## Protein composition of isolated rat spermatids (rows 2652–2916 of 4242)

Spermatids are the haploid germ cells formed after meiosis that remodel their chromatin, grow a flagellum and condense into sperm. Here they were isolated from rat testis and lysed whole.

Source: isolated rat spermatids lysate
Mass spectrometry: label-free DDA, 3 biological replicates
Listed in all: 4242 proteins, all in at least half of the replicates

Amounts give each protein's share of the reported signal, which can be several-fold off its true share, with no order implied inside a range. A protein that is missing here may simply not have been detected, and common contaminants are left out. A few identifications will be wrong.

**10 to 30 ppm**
RIKEN cDNA 1700020N01 gene like (1700020N01Rikl) [A0A0G2K861]
Short-chain specific acyl-CoA dehydrogenase, mitochondrial (Acads) [P15651]
Low molecular weight phosphotyrosine protein phosphatase (Acp1) [P41498]
ARP1 actin-related protein 1 homolog B (Yeast) (Actr1b) [B2RYJ7]
Adenosine deaminase (Ada) [Q920P6]
AT hook, DNA-binding motif,-containing 1 (Ahdc1) [D4A5R3]
A-kinase anchor protein 8 (Akap8) [Q63014]
Delta-aminolevulinic acid dehydratase (Alad) [P06214]
RNA demethylase ALKBH5 (Alkbh5) [D3ZKD3]
Ankyrin repeat and LEM domain-containing protein 2 (Ankle2) [A0A0G2JXE5]
Annexin (Anxa11) [Q5XI77]
Aprataxin (Aptx) [Q8K4H4]
ADP-ribosylation factor 6 (Arf6) [P62332]
Methylglutaconyl-CoA hydratase, mitochondrial (Auh) [F1LU71]
Myc box-dependent-interacting protein 1 (Bin1) [O08839]
BolA-like protein 2 (Bola2) [D4A9P7]
BSD domain-containing 1 (Bsdc1) [D4A3M7]
Calmodulin-regulated spectrin-associated protein 1 (Camsap1) [A0A0G2K5T1]
F-actin-capping protein subunit alpha-2 (Capza2) [Q3T1K5]
Cysteinyl-tRNA synthetase 2, mitochondrial (Cars2) [B2GV57]
Chromobox 3 (Cbx3) [Q5RJK5]
Coiled-coil domain-containing 124 (Ccdc124) [D3ZUL1]
Coiled-coil domain-containing protein 181 (Ccdc181) [Q6AYN9]
Coiled-coil domain-containing 77 (Ccdc77) [D3ZHU5]
Cell division cycle protein 20 homolog (Cdc20) [Q62623]
Parafibromin (Cdc73) [F2Z3T0]
Cadherin 3 (Cdh3) [F1LMI3]
CDP-diacylglycerol--inositol 3-phosphatidyltransferase (Cdipt) [P70500]
Cyclin-dependent kinase 6 (Cdk6) [F1MA87]
Cyclin-dependent kinase 9 (Cdk9) [Q641Z4]
Centromere protein U (Cenpu) [Q4V8G7]
Centrin 3 (Cetn3) [A0A0G2JTC2]
Cilia- and flagella-associated protein 97 (Cfap97) [Q66H34]
Calcium homeostasis endoplasmic reticulum protein (Cherp) [D3ZAX5]
Uncharacterized protein C11orf70 homolog (CK070_RAT)
Cytoskeleton-associated protein 4 (Ckap4) [D3ZH41]
Caseinolytic peptidase B protein homolog (Clpb) [A0A0G2K3V9]
ATP-dependent Clp protease proteolytic subunit (Clpp) [M0RAD5]
Clathrin light chain B (Cltb) [P08082]
p80 coilin (Coil) [Q923T0]
Collagen alpha-1(I) chain (Col1a1) [P02454]
Cleavage and polyadenylation specificity factor subunit 7 (Cpsf7) [Q5XI29]
Carnitine O-palmitoyltransferase 1, liver isoform (Cpt1a) [P32198]
Catenin (Cadherin associated protein), alpha 1 (Ctnna1) [Q5U302]
Catenin (Cadherin associated protein), beta 1, isoform CRA_a (Ctnnb1) [A0A0G2JT93]
Beta-catenin-like protein 1 (Ctnnbl1) [Q4V8K2]
Carboxypeptidase (Ctsa) [Q6AYS3]
DNA-damage-inducible protein 2 (Ddi2) [A0A096MJP9]
DDRGK domain-containing 1 (Ddrgk1) [D3ZAS9]
DEAD-box helicase 54 (Ddx54) [D3ZHY6]
3-beta-hydroxysterol delta 24 reductase (Dhcr24) [A1KXK4]
DLG-associated protein 5 (Dlgap5) [B1WC75]
Dolichyl-phosphate mannosyltransferase subunit 1, catalytic (Dpm1) [D4A8N1]
Destrin (Dstn) [Q7M0E3]
EH domain-containing protein 2 (Ehd2) [Q4V8H8]
EP300-interacting inhibitor of differentiation 3 (Eid3) [Q4V8G2]
ER membrane protein complex subunit 3 (Emc3) [Q5U2V8]
ER membrane protein complex subunit 4 (Emc4) [D4A0W1]
Enabled homolog (Drosophila) (Enah) [Q5XHX3]
Beta-enolase (Eno3) [P15429]
Ectonucleotide pyrophosphatase/phosphodiesterase family member 1 (Enpp1) [Q924C3]
Epsin-1 (Epn1) [A0A140TAC3]
Exonuclease 3'-5' domain-containing 1 (Exd1) [D4AD21]
Exocyst complex component 8 (Exoc8) [O54924]
Exosome complex component 10 (Exosc10) [D4A1X2]
Family with sequence similarity 177, member A1 (Fam177a1) [D3ZIM7]
Protein FAM221A (Fam221a) [A0A0G2JSY5]
Forkhead-associated phosphopeptide-binding domain 1 (Fhad1) [A0A140UHW9]
FRY-like transcription coactivator (Fryl) [D3ZQY4]
Glucose-6-phosphate 1-dehydrogenase (G6pdx) [P05370]
GRB2-associated-binding protein 1 (Gab1) [A0A0G2JZD5]
Guanylate-binding protein 2 (Gbp2) [Q63663]
Gid8 [Q6YDN8]
Golgi SNAP receptor complex member 1 (Gosr1) [Q62931]
Glycosylphosphatidylinositol anchor attachment 1 (Gpaa1) [Q6AYM8]
Glutathione peroxidase (Gpx8) [D3ZPW7]
Transcription initiation factor IIB (Gtf2b) [P62916]
General transcription factor IIH subunit 3 (Gtf2h3) [Q561R7]
Hdac2 protein (Hdac2) [B1WBY8]
Hepatoma-derived growth factor (Hdgf) [Q8VHK7]
Helicase, lymphoid-specific (Hells) [A0A0G2K7M6]
Hexokinase-2 (Hk2) [P27881]
Porphobilinogen deaminase (Hmbs) [A0A0G2K1N3]
Hydroxymethylglutaryl-CoA lyase, mitochondrial (Hmgcl) [P97519]
Heterogeneous nuclear ribonucleoprotein D-like (Hnrnpdl) [A0A0G2KAZ7]
Heat shock protein family B (small), member 11 (Hspb11) [A0A0G2K664]
Heat shock protein family B (small) member 9 (Hspb9) [D4ACX7]
Islet cell autoantigen 1-like protein (Ica1l) [A0A0H2UHX6]
Immunoglobulin (CD79A)-binding protein 1b (Igbp1b) [D3ZMB4]
Insulin-like growth factor 2 mRNA-binding protein 3 (Igf2bp3) [A0A0G2K0Y2]
IlvB (Bacterial acetolactate synthase)-like (Predicted), isoform CRA_c (Ilvbl) [D4ACG2]
Uncharacterized protein (Inf2) [E9PT22]
Integrator complex subunit 3 (Ints3) [D3ZUT9]
Integrin alpha 3 variant A (Itga3) [D3ZCG9]
Protein IWS1 homolog (Iws1) [A0A0G2JWE3]
Junction mediating and regulatory protein, p53 cofactor (Jmy) [M0R8J3]
Histone acetyltransferase (Kat7) [A0A0G2K9F0]
KDEL motif-containing protein 2 (Kdelc2) [KDEL2_RAT]
Lysine demethylase 1A (Kdm1a) [A0A0G2K736]
Lamin B2 (Lmnb2) [D3ZLC1]
Serine/threonine-protein phosphatase (LOC100362453) [A0A0G2JYA4]
Triosephosphate isomerase (LOC100911515) [A0A0G2JWJ4]
TSC22 domain family, member 4 (LOC102550456) [A0A0G2K1V1]
Mitochondrial fission factor-like (LOC102556337) [A0A0G2K2M2]
Integrator complex subunit 1 (LOC103689975) [D3ZIT7]
LOC103692829 [A0A0G2JXD0]
Ferritin (LOC691895) [A0A0G2K1G6]
LUC7-like 3 pre-mRNA-splicing factor (Luc7l3) [D3ZFB2]
Complex III assembly factor LYRM7 (Lyrm7) [B4F7A1]
Dual specificity mitogen-activated protein kinase kinase 5 (Map2k5) [Q62862]
Mediator complex subunit 17 (Med17) [D4ABU0]
Protein MEMO1 (Memo1) [Q4QQR9]
tRNA (guanine-N(7)-)-methyltransferase (Mettl1) [M0R637]
Protein O-GlcNAcase (Mgea5) [A0A0H2UI10]
Uncharacterized protein (Mia2) [A0A0G2K2J9]
Myeloid/lymphoid or mixed-lineage leukemia (Trithorax homolog, Drosophila) translocated to, 10 (Mllt10) [Q5PQL6]
3-mercaptopyruvate sulfurtransferase (Mpst) [P97532]
Large ribosomal subunit protein mL38 (Mrpl38) [Q5PQN9]
Myosin VIIA (Myo7a) [Q8CJE3]
N-6 adenine-specific DNA methyltransferase 1 (putative) (N6amt1) [D4ACA2]
Alpha-N-acetylgalactosaminidase (Naga) [Q66H12]
Nuclear cap-binding protein subunit 1 (Ncbp1) [Q56A27]
NADH:ubiquinone oxidoreductase complex assembly factor 2 (Ndufaf2) [A0A0G2JZF6]
NADH dehydrogenase (Ubiquinone) 1 beta subcomplex, 7 (Predicted) (Ndufb7) [D3ZLT1]
NIPBL, cohesin loading factor (Nipbl) [A0A0G2K0J4]
NLR family, pyrin domain-containing 4 (Nlrp4) [A0A0G2JZV0]
Nucleolar protein 58 (Nop58) [Q9QZ86]
Neuroplastin (Nptn) [P97546]
NOL1/NOP2/Sun domain family, member 2 (Predicted) (Nsun2) [D4A3S8]
Cytosolic Fe-S cluster assembly factor NUBP1 (Nubp1) [Q5I0L4]
Cytosolic Fe-S cluster assembly factor NUBP2 (Nubp2) [Q68FS1]
Diphosphoinositol polyphosphate phosphohydrolase 1 (Nudt3) [Q566C7]
Protein numb homolog (Numb) [F1LNZ2]
Nucleoporin 133 (Nup133) [D3Z8B2]
Nucleoporin p58/p45 (Nup58) [P70581]
2-oxoglutarate dehydrogenase-like, mitochondrial (Ogdhl) [D3ZQD3]
5-oxoprolinase (Oplah) [P97608]
ORM1-like 2 (S. cerevisiae) (Predicted), isoform CRA_a (Ormdl2) [D4A2I4]
Oxysterol-binding protein (Osbp2) [D3ZHG4]
Prolyl 4-hydroxylase subunit alpha 2 (P4ha2) [A0A0G2JYL4]
Phosphatase domain-containing, paladin 1 (Pald1) [D3ZCT5]
Polyamine oxidase (Paox) [D3Z8W0]
Poly (ADP-ribose) glycohydrolase, isoform CRA_b (Parg) [G3V8M8]
PCF11 cleavage and polyadenylation factor subunit (Pcf11) [D3ZY40]
28 kDa heat- and acid-stable phosphoprotein (Pdap1) [Q62785]
Programmed cell death protein 6 (Pdcd6) [G3V7W1]
Protein disulfide-isomerase A4 (Pdia4) [G3V6T7]
PDZ and LIM domain protein 5 (Pdlim5) [Q62920]
Protein phosphatase 2C, magnesium dependent, catalytic subunit, isoform CRA_a (Pdp1) [A0A0G2QC17]
3-phosphoinositide-dependent protein kinase 1 (Pdpk1) [O55173]
Peroxisomal trans-2-enoyl-CoA reductase (Pecr) [A0A0G2JUF1]
ATP-dependent 6-phosphofructokinase, liver type (Pfkl) [P30835]
Phosphatidylinositol glycan anchor biosynthesis, class K (Pigk) [Q5XIP2]
GPI-anchor transamidase component PIGS (Pigs) [Q5XI31]
Procollagen-lysine, 2-oxoglutarate 5-dioxygenase 1 (Plod1) [D3ZQ74]
Plastin 3 (T-isoform), isoform CRA_a (Pls3) [F1LPK7]
Plexin C1 (Plxnc1) [D4A7M0]
Protein O-glucosyltransferase 1 (Poglut1) [A0A140TAF7]
DNA-directed RNA polymerases I, II, and III subunit RPABC1 (Polr2e) [B0BNE2]
DNA-directed RNA polymerase subunit beta (Polr3b) [D3ZV30]
Amidophosphoribosyltransferase (Ppat) [P35433]
Peptidyl-prolyl cis-trans isomerase (Ppil1) [Q4KLI4]
Serine/threonine-protein phosphatase PP1-beta catalytic subunit (Ppp1cb) [P62142]
Protein phosphatase 1, regulatory (Inhibitor) subunit 8 (Ppp1r8) [B1WC70]
Pre-mRNA-processing factor 40 homolog B (Prpf40b) [F1LTJ8]
Phosphatidylserine synthase 2 (Ptdss2) [B2GV22]
Prostaglandin reductase 1 (Ptgr1) [P97584]
Qk protein (Qk) [B0BNF5]
RB1-inducible coiled-coil 1 (Rb1cc1) [D3ZHK4]
RNA-binding motif protein 25-like 1 (Rbm25l1) [D3Z8R4]
Radixin (Rdx) [Q5PQK5]
RALBP1-associated Eps domain-containing 1 (Reps1) [A0A0G2JZY3]
Replication factor C (Activator 1) 4 (Predicted), isoform CRA_a (Rfc4) [B4F778]
RGD1562502 protein (RGD1562502) [B2RYV5]
RGD1564319 protein (RGD1564319) [B1H286]
Ribosomal oxygenase 2 (Riox2) [Q8CFC1]
RNA-binding protein with serine-rich domain 1 (Rnps1) [Q6AYK1]
60S ribosomal protein L37a (Rpl37a) [A0A0H2UHU1]
Regulation of nuclear pre-mRNA domain-containing 2 (Rprd2) [A0A0G2JTD1]
40S ribosomal protein S4 (Rps4y2) [D3ZX01]
Ribosomal protein S6 kinase (Rps6ka5) [A0A0G2K366]
RT1 class I, CE12 (RT1-CE12) [Q6MG32]
Replication termination factor 2 (Rtf2) [Q3T1J8]
RING1 and YY1-binding protein (Rybp) [F1M771]
Sterile alpha motif domain containing 4B (Samd4b) [D4A769]
Small COPII coat GTPase SAR1B (Sar1b) [Q5HZY2]
Protein SDA1 homolog (Sdad1) [Q5XIQ5]
Splicing factor 3B subunit 4 (Sf3b4) [Q6AYL5]
Splicing factor 3B subunit 5 (Sf3b5) [D4A5T1]
SUMO-interacting motif-containing protein 1 (Simc1) [F1LWT0]
Transcription activator BRG1 (Smarca4) [G3V790]
Structural maintenance of chromosomes flexible hinge domain-containing 1 (Smchd1) [D4AAG8]
Smu-1 suppressor of mec-8 and unc-52 homolog (C. elegans) (Smu1) [G3V702]
Spastic paraplegia 20 (Troyer syndrome) (Spg20) [E9PT90]
SLIT-ROBO Rho GTPase-activating protein 2 (Srgap2) [D4A208]
SFRS protein kinase 1 (Srpk1) [Q4KLN3]
Serine/arginine-rich splicing factor 9 (Srsf9) [Q5PPI1]
Cohesin subunit SA-3 (Stag3) [Q99M76]
Serine/threonine-protein kinase 24 (Stk24) [B0LT89]
Serine/threonine kinase 25 (Stk25) [Q6V9V9]
Serine/threonine kinase 4 (Stk4) [D4A648]
Syntaxin-7 (Stx7) [O70257]
Syntaxin-8 (Stx8) [Q9Z2Q7]
Surfeit locus protein 1 (Surf4) [Q7TP91]
Symplekin (Sympk) [A0A0G2K1E5]
Synaptojanin-1 (Synj1) [Q62910]
RCG24674, isoform CRA_e (Synm) [A0A096MK54]
Threonine--tRNA ligase, mitochondrial (Tars2) [Q68FW7]
TBC1 domain family member 1 (Tbc1d1) [D4AC16]
Protein TBRG4 (Tbrg4) [TBRG4_RAT]
Telomeric repeat binding factor 2 (Predicted) (Terf2) [D3ZJF7]
Threonine synthase-like 2 (Thnsl2) [Q5M7T9]
THO complex subunit 5 homolog (Thoc5) [Q68FX7]
THO complex subunit 6 homolog (Thoc6) [Q6AY87]
Thiamine-triphosphatase (Thtpa) [A0A0G2JTF6]
Transketolase (Tkt) [P50137]
Nuclear transition protein 2 (Tnp2) [P11101]
Tra2a protein (Tra2a) [B1WC25]
Trafficking protein particle complex 6B (Trappc6b) [D3ZES2]
Similar to TSC22 domain family protein 2 (TSC22-related-inducible leucine zipper protein 4) (Tsc22d2) [A0A0G2K4L6]
Tumor susceptibility gene 101 protein (Tsg101) [Q6IRE4]
Translin-associated protein X (Tsnax) [Q9JHB5]
Tumor-suppressing subtransferable candidate 1 (Tssc1) [F1LNX7]
Gamma-tubulin complex component (Tubgcp3) [A0A0G2JUU7]
Uveal autoantigen with coiled-coil domains and ankyrin repeats (Uaca) [A0A0G2JT68]
Ubiquitin-conjugating enzyme E2 Z (Ube2z) [Q3B7D1]
RCG47444, isoform CRA_a (Uros) [Q5XIF2]
UTP20 small subunit processome component (Utp20) [F1LXT3]
Utrophin (Utrn) [A0A0G2JW60]
Vesicle associated membrane protein 2B (Vamp2) [Q9WUW2]
Vps11 protein (Vps11) [B5DF01]
VPS18 CORVET/HOPS core subunit (Vps18) [B5DFJ4]
Vacuolar protein sorting-associated protein 33B (Vps33b) [Q63616]
Similar to DNA segment, Chr 8, ERATO Doi 531, expressed, isoform CRA_c (Vps37a) [Q4V794]
Vacuolar protein sorting 52 (Yeast), isoform CRA_b (Vps52) [B2GUV2]
WD repeat and HMG-box DNA binding protein 1 (Predicted) (Wdhd1) [D3ZN63]
Ribosome biogenesis protein WDR12 (Wdr12) [P61480]
WD repeat domain 34 (Wdr34) [A0A0G2QC64]
WNK lysine deficient protein kinase 3 (Wnk3) [A0A0G2K2Y2]
Pre-mRNA-splicing factor SYF1 (Xab2) [Q99PK0]
5'-3' exoribonuclease 2 (Xrn2) [D4A914]
Zinc finger CCCH domain-containing protein 15 (Zc3h15) [Q6U6G5]
Zinc finger CCCH-type-containing 4 (Zc3h4) [D3ZVW3]
RCG33491, isoform CRA_b (Zfp207) [Q498C9]

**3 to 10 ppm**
Amyloid-beta precursor protein (App) [P08592]
ADP-ribosylation factor GTPase-activating protein 1 (Arfgap1) [Q62848]
Coiled-coil domain-containing protein 22 (Ccdc22) [P86182]
Coiled-coil domain-containing 92 (Ccdc92) [D3ZBX9]
Coronin (Coro2a) [A0A0G2QC56]
7-dehydrocholesterol reductase (Dhcr7) [Q9Z2Z8]
Disks large-associated protein 4 (Dlgap4) [P97839]
Euchromatic histone lysine methyltransferase 2 (Ehmt2) [A0A0G2JTA5]
Family with sequence similarity 98, member B (Fam98b) [D4AE02]
Glutathione S-transferase theta 2 (Gstt2) [B6DYQ9]
Microtubule-associated protein (Map2) [F1LNK0]
Mannose receptor, C type 1 (Mrc1) [D3ZD31]
Nudix hydrolase 16-like 1 (Nudt16l1) [B0BNG7]
Nuclear pore membrane glycoprotein 210 (Nup210) [P11654]
Focal adhesion kinase 1 (Ptk2) [O35346]
Retinol-binding protein 1 (Rbp1) [P02696]
Swi5-dependent recombination DNA repair protein 1 homolog (Sfr1) [A0A0H2UHK0]
SWI/SNF-related, matrix-associated, actin-dependent regulator of chromatin, subfamily c, member 1 (Smarcc1) [A0A0G2K9D6]
Transcription factor A, mitochondrial (Tfam) [Q91ZW1]
Tight junction protein 2 (Tjp2) [Q3ZB99]
Ttk protein kinase (Ttk) [A0A0G2K2S5]